nxt3 (Putative G3BP-like protein), Schizosaccharomyces pombe

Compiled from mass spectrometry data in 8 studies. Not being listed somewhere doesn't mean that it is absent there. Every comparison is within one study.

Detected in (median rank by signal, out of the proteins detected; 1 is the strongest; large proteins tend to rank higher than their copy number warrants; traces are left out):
- cultured cells: #690 of 1800 (4 studies, 300 to 920)

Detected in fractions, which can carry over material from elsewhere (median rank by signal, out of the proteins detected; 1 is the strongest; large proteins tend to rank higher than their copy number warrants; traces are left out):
- cultured cells, culture medium: #280 of 2800 (1 study)

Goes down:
- Schizosaccharomyces pombe whole-cell lysates | phosphate-free medium for 12 h vs before starvation | 1.6-fold
- Schizosaccharomyces pombe whole-cell lysates | phosphate-free medium for 24 h vs before starvation | 2.2-fold
- culture medium of Schizosaccharomyces pombe cells grown in defined synthetic medium for 12 h | phosphate starvation for 12 h vs phosphate-replete medium | 1.9-fold (n=3)

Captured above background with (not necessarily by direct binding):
- Protein A pull-downs from Schizosaccharomyces pombe cells | Bin3-Protein A pull-down vs untagged control pull-down | quantified only in Bin3 bait (n=2)
- anti-GFP pull-downs from Schizosaccharomyces pombe cells | Epe1-GFP pull-down vs untagged control | 2.7-fold (n=3)